== Homo sapiens IQ and AAA domain-containing protein 1-like (IQCA1L) ==

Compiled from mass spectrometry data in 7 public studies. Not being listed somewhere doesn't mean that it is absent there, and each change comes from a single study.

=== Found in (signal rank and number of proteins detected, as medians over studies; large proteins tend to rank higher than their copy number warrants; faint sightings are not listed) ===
iPSC-derived neural stem cells (Homo sapiens with Zika virus)  no. 370 of 1500 (1 study)
iPSC-derived neural stem cells (Homo sapiens with Dengue virus)  no. 460 of 1500 (1 study)
iPSC-derived neural stem cells  no. 470 of 1500 (1 study)
sperm  no. 2700 of 5000 (3 studies, 2600 to 3000)

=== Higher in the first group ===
doxycycline-induced EWSR1-FLI1 knockdown vs untreated — human CHLA-10 Ewing sarcoma cells with doxycycline-inducible EWSR1-FLI1 shRNA — 1.5× (n=3)
covalent PIN1 inhibitor CL41 vs DMSO — cultured human cells — 2× (n=2)
covalent PIN1 inhibitor CL71 vs DMSO — cultured human cells — 1.9× (n=2)
covalent PIN1 inhibitor CL74 vs DMSO — cultured human cells — 2.1× (n=2)
doxycycline-induced EWSR1-FLI1 knockdown vs untreated — human EW-7 Ewing sarcoma cells with doxycycline-inducible EWSR1-FLI1 shRNA — 2.2× (n=3)
IFN-γ (24 h) vs no IFN-γ, both with PTP4A1 siRNA — human NCI-H1944 lung adenocarcinoma cells — 1.5× (n=3)
doxycycline-induced EWSR1-FLI1 knockdown vs untreated — human RD-ES Ewing sarcoma cells with doxycycline-inducible EWSR1-FLI1 shRNA — 1.9× (n=3)

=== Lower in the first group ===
doxycycline-induced EWSR1-ERG knockdown vs untreated — human EW-3 Ewing sarcoma cells with doxycycline-inducible EWSR1-ERG shRNA — 1.6× (n=3)